# Candida albicans SC5314 proteome in YNB with N-acetylglucosamine versus plain YNB

N-acetylglucosamine (NAG) is an amino sugar found in host glycans and in the fungal cell wall. Candida albicans can use it as a carbon source and it also triggers the yeast-to-hypha switch. Cells were grown in minimal YNB medium with or without NAG, and whole-cell proteins were compared.

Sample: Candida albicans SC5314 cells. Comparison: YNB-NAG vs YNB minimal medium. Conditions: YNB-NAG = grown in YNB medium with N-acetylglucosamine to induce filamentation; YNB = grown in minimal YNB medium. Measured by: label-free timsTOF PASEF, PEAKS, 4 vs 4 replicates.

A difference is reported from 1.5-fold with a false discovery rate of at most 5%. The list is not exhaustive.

Of 3265 proteins tested, 129 were higher and 76 lower in “YNB-NAG” than in “YNB”.

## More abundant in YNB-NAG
- NAG1 Glucosamine-6-phosphate isomerase  53×
- orf19.8170 Uncharacterized protein  18×
- DAC1 N-acetylglucosamine-6-phosphate deacetylase  13×
- HXK1 N-acetylglucosamine kinase 1  11×
- orf19.8722 Phytanoyl-CoA dioxygenase  11×
- HEX1 Beta-hexosaminidase  8.3×
- NGT1 Ngt1p  7.7×
- ALS3 Agglutinin-like protein 3  6.2×
- BNA5 Kynureninase  5.9×
- GAL1 Galactokinase  5.1×
- GPX2 Glutathione peroxidase  4.7×
- RPC11 DNA-directed RNA polymerase subunit  4.5×
- orf19.5394.1 Mitochondrial protein PET191  4.5×
- GAL10 Bifunctional UDP-glucose 4-epimerase/aldose 1-epimerase  4.4×
- TLO11 Tlo11p  4.1×
- orf19.10979 Translation initiation factor IF-2  3.9×
- HCH1 Hch1p  3.7×
- GIG1 N-acetylglucosamine-induced protein 1  3.6×
- YFH1 ferroxidase  3.6×
- orf19.6604 RNA-binding protein  3.6×
- orf19.11465 Aamy domain-containing protein  3.5×
- PNC1 Nicotinamidase  3.4×
- orf19.4947 DUF4149 domain-containing protein  3.3×
- orf19.10298 Monothiol glutaredoxin  3.2×
- TLO16 Tlo16p  3.2×
- orf19.8990 WW domain-containing protein  3.2×
- TPO4 Tpo4p  3.2×
- orf19.6867 Cytochrome b5 heme-binding domain-containing protein  3.2×
- orf19.13341 Ovule protein  3.1×
- MIA40 Mitochondrial intermembrane space import and assembly protein 40  3.1×
- RUB1 NEDD8 family protein  3.1×
- SLP2 Slp2p  3.1×
- orf19.7109 ANK_REP_REGION domain-containing protein  2.9×
- orf19.7531 NAD(P)-bd_dom domain-containing protein  2.9×
- MSB2 Msb2p  2.9×
- IFU5 Ifu5p  2.9×
- orf19.8881 Uncharacterized protein  2.8×
- orf19.12146 CHCH domain-containing protein  2.8×
- SBA1 Hsp90 cochaperone  2.8×
- GLG2 glycogenin glucosyltransferase  2.7×
- RAC1 Rho family GTPase  2.7×
- orf19.9161 Succinate dehydrogenase assembly factor 4, mitochondrial  2.7×
- orf19.2125 CipC protein  2.6×
- orf19.7306 Pyridoxine 4-dehydrogenase  2.6×
- orf19.13651 Ubiquitin carboxyl-terminal hydrolase  2.6×
- UBC8 E2 ubiquitin-conjugating protein  2.6×
- QCR6 Cytochrome b-c1 complex subunit 6, mitochondrial  2.6×
- orf19.8864 Myb domain-containing protein  2.6×
- orf19.6990 Peptidyl-prolyl cis-trans isomerase  2.6×
- CGR1 Cell growth-regulated gene 1 protein  2.5×
- MZM1 Mitochondrial zinc maintenance protein 1, mitochondrial  2.5×
- orf19.11168 2,4-dienoyl-CoA reductase [(3E)-enoyl-CoA-producing]  2.5×
- orf19.2472.1 Cytochrome c oxidase assembly factor 3  2.4×
- SOD1 Superoxide dismutase  2.4×
- orf19.8972 DUF866-domain-containing protein  2.4×
- orf19.3774.1 Ubiquitin-like modifier HUB1  2.4×
- orf19.8004 Gamma-glutamylcyclotransferase  2.4×
- orf19.12039 SnoaL-like domain-containing protein  2.3×
- orf19.10571 Inclusion body protein  2.3×
- CPR6 Peptidyl-prolyl cis-trans isomerase D  2.3×
- orf19.12079 DLH domain-containing protein  2.3×
- orf19.12715 CoA_binding domain-containing protein  2.3×
- GCV3 Glycine cleavage system H protein  2.3×
- CEK1 Extracellular signal-regulated kinase 1  2.3×
- IDI1 Isopentenyl-diphosphate delta-isomerase  2.3×
- orf19.14157 Epimerase domain-containing protein  2.3×
- MAM33 Mam33p  2.3×
- orf19.14050 Aldo_ket_red domain-containing protein  2.3×
- PHR2 pH-responsive protein 2  2.2×
- orf19.13688 Uncharacterized protein  2.2×
- ATP16 ATP synthase subunit delta, mitochondrial  2.2×
- YHB5 nitric oxide dioxygenase  2.2×
- orf19.9205 DUF1749-domain-containing protein  2.2×
- orf19.5194.1 Sepiapterin reductase family protein  2.2×
- QCR2 Cytochrome b-c1 complex subunit 2, mitochondrial  2.2×
- orf19.14161 Putative amidotransferase  2.1×
- CRC1 Carnitine:acyl carnitine antiporter  2.1×
- orf19.8079 TIGR01456 family HAD hydrolase  2.1×
- RDI1 Rho GDP-dissociation inhibitor  2.1×
- DOG1 2-deoxyglucose-6-phosphatase  2.1×
- HNT1 Adenosine 5'-monophosphoramidase HNT1  2.1×
- PFY1 Profilin  2.1×
- orf19.13110 D-arabinose 1-dehydrogenase (NAD(P)(+))  2.1×
- FMA1 Fma1p  2.1×
- MRP8 Mrp8p  2×
- DOS2 Dos2p  2×
- MLC1 Mlc1p  2×
- CKS1 Cyclin-dependent kinases regulatory subunit  2×
- COR1 Cytochrome b-c1 complex reductase subunit, mitochondrial  2×
- ARD D-arabinitol 2-dehydrogenase [ribulose-forming]  2×
- orf19.7798 Triglyceride lipase  2×
- orf19.8858 N-acetyltransferase domain-containing protein  2×
- AGM1 Phosphoacetylglucosamine mutase  2×
- HSP60 Heat shock protein 60, mitochondrial  2×
- orf19.7210 UPF0103-domain-containing protein  2×
- CAALFM_C114090WA 10 kDa heat shock protein, mitochondrial  1.9×
- HSP90 Heat shock protein 90 homolog  1.9×
- PIN3 Pin3p  1.9×
- STI1 Hsp90 cochaperone  1.9×
- TPM2 Tropomyosin  1.9×
- orf19.14101 Putative phosphomutase  1.9×
- GCY1 Glycerol 2-dehydrogenase (NADP(+))  1.9×
- LYS1 Saccharopine dehydrogenase [NAD(+), L-lysine-forming]  1.8×
- IFR2 Ifr2p  1.8×
- UGA1 4-aminobutyrate aminotransferase  1.8×
- GDH2 NAD-specific glutamate dehydrogenase  1.8×
- MMS2 E2 ubiquitin-conjugating protein  1.8×
- orf19.12848 Cysteine sulfinic acid decarboxylase  1.8×
- orf19.11404 Nucleotidase  1.8×
- orf19.9899 Thiosulfate sulfurtransferase  1.8×
- orf19.1082.1 Cytochrome c oxidase subunit  1.8×
- orf19.13195 Dipeptidyl peptidase 3  1.8×
- orf19.9818 Proteasome assembly chaperone 2  1.8×
- ECM33 Ecm33p  1.7×
- PGM2 phosphoglucomutase (alpha-D-glucose-1,6-bisphosphate-dependent)  1.7×
- KAR2 Endoplasmic reticulum chaperone BiP  1.7×
- orf19.5201.1 ATP synthase F1 subunit epsilon  1.7×
- TRR1 Thioredoxin reductase  1.7×
- SKP1 E3 ubiquitin ligase complex SCF subunit  1.7×
- orf19.8935 Glucosamine_iso domain-containing protein  1.7×
- ACP12 Acyl carrier protein  1.6×
- SDH12 Succinate dehydrogenase [ubiquinone] flavoprotein subunit, mitochondrial  1.6×
- YDJ1 Type I HSP40 co-chaperone  1.6×
- orf19.8523 PITH domain-containing protein  1.6×
- SSC1 Heat shock protein SSC1, mitochondrial  1.6×
- NAP1 Nucleosome assembly protein 1  1.6×
- FDH3 S-(hydroxymethyl)glutathione dehydrogenase  1.6×
- SAR1 Small COPII coat GTPase SAR1  1.5×
- MDH1-1 Malate dehydrogenase  1.5×

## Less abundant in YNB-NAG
- orf19.12636 amidase  7×
- orf19.8719 Lactamase_B domain-containing protein  5.8×
- MNN23 Alpha-1,2-mannosyltransferase MNN23  5.4×
- RIX7 Putative AAA family ATPase  4.9×
- YWP1 Yeast-form wall Protein 1  4.5×
- OPI3 Phosphatidyl-N-methylethanolamine N-methyltransferase  4.4×
- RHR2 Glycerol-1-phosphatase  4.4×
- VHT1 MFS domain-containing protein  4×
- ASR2 Asr2p  3.9×
- orf19.10636 Methionine aminopeptidase  3.8×
- orf19.9982 2-dehydropantoate 2-reductase  3.5×
- RHD1 Beta-mannosyltransferase 2  3.4×
- orf19.12198 Alkaline phosphatase  3.2×
- RNR22 Rnr22p  3.2×
- AMO2 Amine oxidase  3.1×
- orf19.9200 Glycosyl hydrolase family 76  3×
- SOH1 Mediator of RNA polymerase II transcription subunit 31  3×
- MET3 Sulfate adenylyltransferase  2.9×
- GOR1 Glyoxylate reductase  2.8×
- ECE1 Extent of cell elongation protein 1  2.8×
- orf19.9905 Origin recognition complex subunit 5  2.7×
- RPC10 DNA-directed RNA polymerase core subunit  2.7×
- ASR1 Asr1p  2.7×
- LAP3 Cysteine proteinase 1, mitochondrial  2.6×
- orf19.9187 Cyclin-dependent serine/threonine protein kinase  2.6×
- MNN4  2.6×
- ZCF29  2.5×
- NPL3 mRNA-binding protein  2.5×
- HHF1 Histone H4  2.5×
- ALD6 methylmalonate-semialdehyde dehydrogenase (CoA acylating)  2.4×
- MET14 Adenylyl-sulfate kinase  2.3×
- HTB1 Histone H2B.1  2.3×
- SAM2 S-adenosylmethionine synthase  2.3×
- CHO2 Phosphatidylethanolamine N-methyltransferase  2.3×
- orf19.4123 THO complex subunit 2  2.2×
- REI1 Rei1p  2.2×
- orf19.13683 Aldedh domain-containing protein  2.2×
- MET8 precorrin-2 dehydrogenase  2.2×
- YTM1 Ribosome biogenesis protein YTM1  2.1×
- OSM2 Fumarate reductase  2.1×
- orf19.13911 Protein transport protein SEC23  2.1×
- POT1 Acetyl-CoA C-acyltransferase  2.1×
- AMO1 Amine oxidase  2.1×
- NRP1 Nrp1p  2.1×
- NOP13 Nop13p  2.1×
- CSP37 Csp37p  2.1×
- orf19.10251 Putative phosphotransferase  2×
- MET10 Sulfite reductase subunit alpha  2×
- CPY1 Carboxypeptidase  2×
- RNR1 Ribonucleoside-diphosphate reductase  2×
- NOG2 Nucleolar GTP-binding protein 2  2×
- RAT1 5'-3' exoribonuclease 2  2×
- NHP2 Ribonucloprotein  1.9×
- DRS1 ATP-dependent RNA helicase DRS1  1.8×
- NOP16 Nucleolar protein 16  1.8×
- LYS4 Homoaconitase, mitochondrial  1.8×
- APR1 Proteinase A  1.8×
- ACO2 Aconitate hydratase, mitochondrial  1.8×
- DHH1 ATP-dependent RNA helicase DHH1  1.7×
- DUR1:2 Bifunctional urea carboxylase/allophanate hydrolase  1.7×
- orf19.8300 Serine-rich adhesin for platelets  1.7×
- SPT5 Transcription elongation factor SPT5  1.7×
- LYS12 Homoisocitrate dehydrogenase  1.7×
- orf19.7522 Aminotran_1_2 domain-containing protein  1.6×
- KEM1 5'-3' exoribonuclease 1  1.6×
- SLK19  1.6×
- RPS9B Small ribosomal subunit protein uS4  1.6×
- CAALFM_CR08480CA Small ribosomal subunit protein uS14  1.6×
- RPS3 Small ribosomal subunit protein uS3  1.6×
- ERF1 Translation termination factor eRF1  1.6×
- MET13 Methylenetetrahydrofolate reductase  1.6×
- DED1 ATP-dependent RNA helicase DED1  1.5×
- MRT4 Ribosome assembly factor mrt4  1.5×
- RPO21 DNA-directed RNA polymerase subunit  1.5×
- ECM17 Sulfite reductase (NADPH) subunit beta  1.5×
- GSC1 1,3-beta-glucan synthase  1.5×

The dedicated NAG utilization enzymes NAG1, DAC1 and HXK1 rise strongly, together with the NAG transporter NGT1, the hexosaminidase HEX1 and GIG1, a protein induced by NAG. The hyphal adhesin ALS3 is higher and the yeast-form wall protein YWP1 lower, in line with a shift toward filamentous growth.